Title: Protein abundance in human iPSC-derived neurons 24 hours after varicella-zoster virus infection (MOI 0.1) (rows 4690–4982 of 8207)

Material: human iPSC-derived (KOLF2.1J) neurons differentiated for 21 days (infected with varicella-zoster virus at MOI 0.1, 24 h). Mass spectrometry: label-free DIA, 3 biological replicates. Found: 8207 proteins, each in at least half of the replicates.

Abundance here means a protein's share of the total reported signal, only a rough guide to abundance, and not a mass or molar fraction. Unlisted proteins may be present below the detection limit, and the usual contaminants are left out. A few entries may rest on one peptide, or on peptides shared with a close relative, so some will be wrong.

ICA1L, Islet cell autoantigen 1-like protein  11 ppm
DNAJB12, DnaJ homolog subfamily B member 12  11 ppm
BTN2A1, Butyrophilin subfamily 2 member A1  11 ppm
SNAP29, Synaptosomal-associated protein 29  11 ppm
USP19, Ubiquitin carboxyl-terminal hydrolase 19  11 ppm
MRPL35, Large ribosomal subunit protein bL35m  11 ppm
UBAC2, Ubiquitin-associated domain-containing protein 2  11 ppm
LDAF1, Lipid droplet assembly factor 1  11 ppm
TEX264, Testis-expressed protein 264  11 ppm
CIAO3, Cytosolic iron-sulfur assembly component 3  11 ppm
MLF2, Myeloid leukemia factor 2  11 ppm
SLC52A2/SLC52A1, Solute carrier family 52, riboflavin transporter, member 2  11 ppm
AKTIP, AKT-interacting protein  11 ppm
NTF3, Neurotrophin-3  11 ppm
GDPD5, Glycerophosphodiester phosphodiesterase domain-containing protein 5  11 ppm
KRTCAP2, Dolichyl-diphosphooligosaccharide--protein glycosyltransferase subunit KCP2  11 ppm
QRSL1, Glutamyl-tRNA(Gln) amidotransferase subunit A, mitochondrial  11 ppm
AACS, Acetoacetyl-CoA synthetase  11 ppm
NDUFAF5, Arginine-hydroxylase NDUFAF5, mitochondrial  11 ppm
PHOX2A/PHOX2B, Paired mesoderm homeobox protein 2A  11 ppm
POLR1B, DNA-directed RNA polymerase I subunit RPA2  11 ppm
RWDD4, RWD domain-containing protein 4  11 ppm
ADAM9, Disintegrin and metalloproteinase domain-containing protein 9  11 ppm
C2CD2, C2 domain-containing protein 2  11 ppm
P4HA1, Prolyl 4-hydroxylase subunit alpha-1  11 ppm
GDPGP1, GDP-D-glucose phosphorylase 1  11 ppm
PUM2, Pumilio homolog 2  11 ppm
ATG101, Autophagy-related protein 101  11 ppm
FBXW11, F-box/WD repeat-containing protein 11  11 ppm
POLR1G, DNA-directed RNA polymerase I subunit RPA34  11 ppm
NLE1, Notchless protein homolog 1  11 ppm
ARID3A, AT-rich interactive domain-containing protein 3A  11 ppm
ZDHHC4, Palmitoyltransferase ZDHHC4  11 ppm
RAB39A, Ras-related protein Rab-39A  11 ppm
ADARB1, Double-stranded RNA-specific editase 1  11 ppm
COX15, Heme A synthase COX15  11 ppm
STMN3, Stathmin-3  11 ppm
SYNE2, Nesprin-2  11 ppm
MORF4L2, Mortality factor 4-like protein 2  11 ppm
INTS11, Integrator complex subunit 11  11 ppm
PRKCQ, Protein kinase C theta type  11 ppm, detected in 2 of 3
SLC33A1, Acetyl-coenzyme A transporter 1  11 ppm
IRF2BP1, Interferon regulatory factor 2-binding protein 1  11 ppm
EIF4E3, Eukaryotic translation initiation factor 4E type 3  11 ppm
PDS5A, Sister chromatid cohesion protein PDS5 homolog A  11 ppm
TMEM263, Transmembrane protein 263  11 ppm
ARHGAP44, Rho GTPase-activating protein 44  11 ppm
LCOR, Ligand-dependent corepressor  11 ppm
FEZ1, Fasciculation and elongation protein zeta-1  11 ppm
WDR43, WD repeat-containing protein 43  11 ppm
CBX8, Chromobox protein homolog 8  11 ppm
IVNS1ABP, Influenza virus NS1A-binding protein  11 ppm
ORMDL3, ORM1-like protein 3  11 ppm
SHF, SH2 domain-containing adapter protein F  11 ppm
MAPK11, Mitogen-activated protein kinase 11  11 ppm
CHKA, Choline kinase alpha  11 ppm
SLC16A2, Monocarboxylate transporter 8  11 ppm
MOCS2, Molybdopterin synthase sulfur carrier subunit  11 ppm
IL17RD, Interleukin-17 receptor D  11 ppm
SLC6A8, Sodium- and chloride-dependent creatine transporter 1  11 ppm
FAM177A1, Protein FAM177A1  11 ppm
NIPBL, Nipped-B-like protein  11 ppm
PARD6G, Partitioning defective 6 homolog gamma  11 ppm
GALT, Galactose-1-phosphate uridylyltransferase  11 ppm
KRR1, KRR1 small subunit processome component homolog  11 ppm
DDX56, Probable ATP-dependent RNA helicase DDX56  11 ppm
KLHL26, Kelch-like protein 26  10 ppm
SCPEP1, Retinoid-inducible serine carboxypeptidase  10 ppm
UBQLN1, Ubiquilin-1  10 ppm
EXOC6, Exocyst complex component 6  10 ppm
TSPYL5, Testis-specific Y-encoded-like protein 5  10 ppm
PEX16, Peroxisomal membrane protein PEX16  10 ppm
TRMT11, tRNA (guanine(10)-N(2))-methyltransferase TRMT11  10 ppm
HSDL2, Hydroxysteroid dehydrogenase-like protein 2  10 ppm
PDIA5, Protein disulfide-isomerase A5  10 ppm
RNF31, E3 ubiquitin-protein ligase RNF31  10 ppm
DMWD, Dystrophia myotonica WD repeat-containing protein  10 ppm
ECI2, Enoyl-CoA delta isomerase 2  10 ppm
WDR12, Ribosome biogenesis protein WDR12  10 ppm
FSAF1, 40S small subunit processome assembly factor 1  10 ppm
SBNO1, Protein strawberry notch homolog 1  10 ppm
COMMD3, COMM domain-containing protein 3  10 ppm
WDR3, WD repeat-containing protein 3  10 ppm
PJA2, E3 ubiquitin-protein ligase Praja-2  10 ppm
ELOF1, Transcription elongation factor 1 homolog  10 ppm
CHL1, Neural cell adhesion molecule L1-like protein  10 ppm
ARL6IP4, ADP-ribosylation factor-like protein 6-interacting protein 4  10 ppm
HMBS, Porphobilinogen deaminase  10 ppm
RRP9, U3 small nucleolar RNA-interacting protein 2  10 ppm
ABLIM3, Actin-binding LIM protein 3  10 ppm
KCNH2/KCNH6, Voltage-gated inwardly rectifying potassium channel KCNH2  10 ppm
NUP62, Nuclear pore glycoprotein p62  10 ppm
YRDC, Threonylcarbamoyl-AMP synthase  10 ppm
GCLM, Glutamate--cysteine ligase regulatory subunit  10 ppm
BLTP3B, Bridge-like lipid transfer protein family member 3B  10 ppm
DYRK1B, Dual specificity tyrosine-phosphorylation-regulated kinase 1B  10 ppm
DPF1, Zinc finger protein neuro-d4  10 ppm
PEX14, Peroxisomal membrane protein PEX14  10 ppm
TTBK2, Tau-tubulin kinase 2  10 ppm
SMUG1, Single-strand selective monofunctional uracil DNA glycosylase  10 ppm
TMEM181, Transmembrane protein 181  10 ppm
STX6, Syntaxin-6  10 ppm
SERAC1, Protein SERAC1  10 ppm
NKX6-1, Homeobox protein Nkx-6.1  10 ppm
KIRREL1, Kin of IRRE-like protein 1  10 ppm
LAMB1, Laminin subunit beta-1  10 ppm
ANAPC5, Anaphase-promoting complex subunit 5  10 ppm
OARD1, ADP-ribose glycohydrolase OARD1  10 ppm
FUT11, GDP-fucose protein O-fucosyltransferase 4  10 ppm
TMEM126B, Complex I assembly factor TMEM126B, mitochondrial  10 ppm
MKRN2, E3 ubiquitin-protein ligase makorin-2  10 ppm
SERPINF1, Pigment epithelium-derived factor  10 ppm
MCM2, DNA replication licensing factor MCM2  10 ppm
PSMG3, Proteasome assembly chaperone 3  10 ppm
CHUK, Inhibitor of nuclear factor kappa-B kinase subunit alpha  10 ppm
RNF40, E3 ubiquitin-protein ligase BRE1B  10 ppm
PHETA1, Sesquipedalian-1  10 ppm
RASA3, Ras GTPase-activating protein 3  10 ppm
TMPPE, Transmembrane protein with metallophosphoesterase domain  10 ppm
CBR4, 3-oxoacyl-[acyl-carrier-protein] reductase  10 ppm
PTPRJ, Receptor-type tyrosine-protein phosphatase eta  10 ppm
NSD3, Histone-lysine N-methyltransferase NSD3  10 ppm
BET1, BET1 homolog  10 ppm
NDEL1, Nuclear distribution protein nudE-like 1  10 ppm
NXT1/NXT2, NTF2-related export protein 1  10 ppm
MRM3, rRNA methyltransferase 3, mitochondrial  10 ppm
EPM2A, Laforin  10 ppm
PTPRN2, Receptor-type tyrosine-protein phosphatase N2  10 ppm
SGPP1, Sphingosine-1-phosphate phosphatase 1  10 ppm
FUBP3, Far upstream element-binding protein 3  10 ppm
LRCH4, Leucine-rich repeat and calponin homology domain-containing protein 4  10 ppm
PCTP, Phosphatidylcholine transfer protein  10 ppm
CLN5, Bis(monoacylglycero)phosphate synthase CLN5  10 ppm
DGKA, Diacylglycerol kinase alpha  10 ppm
C6orf136, Uncharacterized protein C6orf136  10 ppm
FAR1, Fatty acyl-CoA reductase 1  10 ppm
SLC35B1, Solute carrier family 35 member B1  10 ppm
DDX41, Probable ATP-dependent RNA helicase DDX41  10 ppm
GTF3C2, General transcription factor 3C polypeptide 2  10 ppm
TMEM147, BOS complex subunit TMEM147  10 ppm
KHDRBS2, KH domain-containing, RNA-binding, signal transduction-associated protein 2  10 ppm
PLEKHH3, Pleckstrin homology domain-containing family H member 3  10 ppm
PELI1, E3 ubiquitin-protein ligase pellino homolog 1  10 ppm
STK38L, Serine/threonine-protein kinase 38-like  10 ppm
CNNM4, Metal transporter CNNM4  10 ppm
NDUFA1, NADH dehydrogenase [ubiquinone] 1 alpha subcomplex subunit 1  10 ppm
DFFA, DNA fragmentation factor subunit alpha  10 ppm
SUGP1, SURP and G-patch domain-containing protein 1  10 ppm
SH3GL3, Endophilin-A3  10 ppm
USP13, Ubiquitin carboxyl-terminal hydrolase 13  10 ppm
VRK1, Serine/threonine-protein kinase VRK1  10 ppm, detected in 2 of 3
SLC25A53, Solute carrier family 25 member 53  10 ppm
SNAP47, Synaptosomal-associated protein 47  10 ppm
ZMYM4, Zinc finger MYM-type protein 4  9.9 ppm
TMEM106B, Transmembrane protein 106B  9.9 ppm
MED1, Mediator of RNA polymerase II transcription subunit 1  9.9 ppm
PCM1, Pericentriolar material 1 protein  9.9 ppm
CHRNA3, Neuronal acetylcholine receptor subunit alpha-3  9.9 ppm
RPP30, Ribonuclease P protein subunit p30  9.9 ppm
WDR75, WD repeat-containing protein 75  9.9 ppm
DPY19L3, Protein C-mannosyl-transferase DPY19L3  9.9 ppm
UTP18, U3 small nucleolar RNA-associated protein 18 homolog  9.9 ppm
ACAP2, Arf-GAP with coiled-coil, ANK repeat and PH domain-containing protein 2  9.9 ppm
ALG3, Dol-P-Man:Man(5)GlcNAc(2)-PP-Dol alpha-1,3-mannosyltransferase  9.9 ppm
SLC25A51, Mitochondrial nicotinamide adenine dinucleotide transporter SLC25A51  9.9 ppm
GTF2E1, General transcription factor IIE subunit 1  9.9 ppm
MDC1, Mediator of DNA damage checkpoint protein 1  9.9 ppm
ABTB3, Ankyrin repeat- and BTB/POZ domain-containing protein 3  9.9 ppm
RABAC1, Prenylated Rab acceptor protein 1  9.9 ppm
SPINT2, Kunitz-type protease inhibitor 2  9.9 ppm
SPATS2, Spermatogenesis-associated serine-rich protein 2  9.9 ppm
DDX54, ATP-dependent RNA helicase DDX54  9.9 ppm
LMBRD2, G-protein coupled receptor-associated protein LMBRD2  9.9 ppm
ADCY6, Adenylate cyclase type 6  9.9 ppm
GPX7, Glutathione peroxidase 7  9.9 ppm
TUBGCP4, Gamma-tubulin complex component 4  9.9 ppm
ZNF445, Zinc finger protein 445  9.9 ppm
MEAF6, Chromatin modification-related protein MEAF6  9.8 ppm
RABEP2, Rab GTPase-binding effector protein 2  9.8 ppm
C17orf75, Protein Njmu-R1  9.8 ppm
FRMD5, FERM domain-containing protein 5  9.8 ppm
STAMBPL1, AMSH-like protease  9.8 ppm
DAG1, Dystroglycan 1  9.8 ppm
RBFOX3, RNA binding protein fox-1 homolog 3  9.8 ppm
EMG1, Ribosomal RNA small subunit methyltransferase NEP1  9.8 ppm
PTPN2, Tyrosine-protein phosphatase non-receptor type 2  9.8 ppm
DTD2, D-aminoacyl-tRNA deacylase 2  9.8 ppm
AMZ2, Archaemetzincin-2  9.8 ppm
DNAJC17, DnaJ homolog subfamily C member 17  9.8 ppm
ZMAT2, Zinc finger matrin-type protein 2  9.8 ppm
SPTBN4, Spectrin beta chain, non-erythrocytic 4  9.8 ppm
TFIP11, Tuftelin-interacting protein 11  9.8 ppm
USP46, Ubiquitin carboxyl-terminal hydrolase 46  9.8 ppm
IRAK1, Interleukin-1 receptor-associated kinase 1  9.8 ppm
RNF220, E3 ubiquitin-protein ligase RNF220  9.7 ppm
CREBBP, CREB-binding protein  9.7 ppm
NUDT9, ADP-ribose pyrophosphatase, mitochondrial  9.7 ppm
PLCH2, 1-phosphatidylinositol 4,5-bisphosphate phosphodiesterase eta-2  9.7 ppm
SEC22A, Vesicle-trafficking protein SEC22a  9.7 ppm
LIMD2, LIM domain-containing protein 2  9.7 ppm
CASP9, Caspase-9  9.7 ppm
FRRS1L, DOMON domain-containing protein FRRS1L  9.7 ppm
RAB27B, Ras-related protein Rab-27B  9.7 ppm
DCUN1D3, DCN1-like protein 3  9.7 ppm
UPRT, Uracil phosphoribosyltransferase homolog  9.7 ppm
USP34, Ubiquitin carboxyl-terminal hydrolase 34  9.7 ppm
PATZ1, POZ-, AT hook-, and zinc finger-containing protein 1  9.7 ppm
RC3H1, Roquin-1  9.7 ppm
NFYC, Nuclear transcription factor Y subunit gamma  9.7 ppm
OLFM3, Noelin-3  9.7 ppm
KTI12, Protein KTI12 homolog  9.7 ppm
CACNG4, Voltage-dependent calcium channel gamma-4 subunit  9.7 ppm
WFS1, Wolframin  9.7 ppm
MBOAT2, Membrane-bound glycerophospholipid O-acyltransferase 2  9.7 ppm
ARL5B, ADP-ribosylation factor-like protein 5B  9.7 ppm
OSCP1, Protein OSCP1  9.7 ppm
CERS2, Ceramide synthase 2  9.7 ppm
SAMD4B, Protein Smaug homolog 2  9.7 ppm
GRIK3, Glutamate receptor ionotropic, kainate 3  9.6 ppm
TCF20, Transcription factor 20  9.6 ppm
C5orf22, UPF0489 protein C5orf22  9.6 ppm
ACADS, Short-chain specific acyl-CoA dehydrogenase, mitochondrial  9.6 ppm
SERPINE2, Glia-derived nexin  9.6 ppm
PTPRE, Receptor-type tyrosine-protein phosphatase epsilon  9.6 ppm
ZC3H14, Zinc finger CCCH domain-containing protein 14  9.6 ppm
OSBPL7, Oxysterol-binding protein-related protein 7  9.6 ppm
ORC4, Origin recognition complex subunit 4  9.6 ppm
GAREM1, GRB2-associated and regulator of MAPK protein 1  9.6 ppm
FAM171A1, Protein FAM171A1  9.6 ppm
EDEM3, ER degradation-enhancing alpha-mannosidase-like protein 3  9.6 ppm
MED16, Mediator of RNA polymerase II transcription subunit 16  9.6 ppm
MIPEP, Mitochondrial intermediate peptidase  9.6 ppm
MTRES1, Mitochondrial transcription rescue factor 1  9.6 ppm
GRM8/GRM7, Metabotropic glutamate receptor 8  9.6 ppm
PALM3, Paralemmin-3  9.6 ppm
NCKIPSD, NCK-interacting protein with SH3 domain  9.6 ppm
QSOX1, Sulfhydryl oxidase 1  9.6 ppm
COQ3, Ubiquinone biosynthesis O-methyltransferase, mitochondrial  9.6 ppm
KCNMA1, Calcium-activated potassium channel subunit alpha-1  9.6 ppm
MCRIP1, Mapk-regulated corepressor-interacting protein 1  9.6 ppm
SREBF2, Sterol regulatory element-binding protein 2  9.6 ppm
SDAD1, Protein SDA1 homolog  9.5 ppm
SLC25A33, Solute carrier family 25 member 33  9.5 ppm
COX18, Cytochrome c oxidase assembly protein COX18, mitochondrial  9.5 ppm
POGLUT2, Protein O-glucosyltransferase 2  9.5 ppm
MEX3D, RNA-binding protein MEX3D  9.5 ppm
MPHOSPH8, M-phase phosphoprotein 8  9.5 ppm
ZFYVE9, Zinc finger FYVE domain-containing protein 9  9.5 ppm
MAD2L1, Mitotic spindle assembly checkpoint protein MAD2A  9.5 ppm
SRSF8, Serine/arginine-rich splicing factor 8  9.5 ppm
STS, Steryl-sulfatase  9.5 ppm
GRM3, Metabotropic glutamate receptor 3  9.5 ppm
KCTD10, BTB/POZ domain-containing adapter for CUL3-mediated RhoA degradation protein 3  9.5 ppm
UBXN2B, UBX domain-containing protein 2B  9.5 ppm
NUP35, Nucleoporin NUP35  9.5 ppm
APAF1, Apoptotic protease-activating factor 1  9.5 ppm
TUB, Tubby protein homolog  9.5 ppm
CLSTN2, Calsyntenin-2  9.5 ppm
TRMT1L, tRNA (guanine(27)-N(2))-dimethyltransferase  9.5 ppm
SEPHS2, Selenide, water dikinase 2  9.5 ppm
DDX52, Probable ATP-dependent RNA helicase DDX52  9.5 ppm
SIPA1L3, Signal-induced proliferation-associated 1-like protein 3  9.4 ppm
RCOR3, REST corepressor 3  9.4 ppm
MED27, Mediator of RNA polymerase II transcription subunit 27  9.4 ppm
SCAF1, Splicing factor, arginine/serine-rich 19  9.4 ppm
RELA, Transcription factor p65  9.4 ppm
YY2/YY1, Transcription factor YY2  9.4 ppm
SUCLG2, Succinate--CoA ligase [GDP-forming] subunit beta, mitochondrial  9.4 ppm
GATAD2A, Transcriptional repressor p66-alpha  9.4 ppm
PHF2, Lysine-specific demethylase PHF2  9.4 ppm
CAMK1, Calcium/calmodulin-dependent protein kinase type 1  9.4 ppm
CDC40, Pre-mRNA-processing factor 17  9.4 ppm
STARD7, StAR-related lipid transfer protein 7, mitochondrial  9.4 ppm
PPP1R1C, Protein phosphatase 1 regulatory subunit 1C  9.4 ppm
GATAD2B, Transcriptional repressor p66-beta  9.4 ppm
ZNRF1, E3 ubiquitin-protein ligase ZNRF1  9.4 ppm
MINDY1, Ubiquitin carboxyl-terminal hydrolase MINDY-1  9.4 ppm
GALNT11, Polypeptide N-acetylgalactosaminyltransferase 11  9.4 ppm
F8A1, 40-kDa huntingtin-associated protein  9.4 ppm
RAPGEF5, Rap guanine nucleotide exchange factor 5  9.4 ppm
NUP58, Nucleoporin p58/p45  9.4 ppm
PHF23, PHD finger protein 23  9.4 ppm
MPV17L2, Mpv17-like protein 2  9.4 ppm
GRK6, G protein-coupled receptor kinase 6  9.4 ppm
FZD3, Frizzled-3  9.4 ppm
WASF2, Actin-binding protein WASF2  9.4 ppm
RBM27, RNA-binding protein 27  9.3 ppm
INTS1, Integrator complex subunit 1  9.3 ppm
PORCN, Protein-serine O-palmitoleoyltransferase porcupine  9.3 ppm
ULK1, Serine/threonine-protein kinase ULK1  9.3 ppm
ANO10, Anoctamin-10  9.3 ppm
PURG, Purine-rich element-binding protein gamma  9.3 ppm
TMEM127, Transmembrane protein 127  9.3 ppm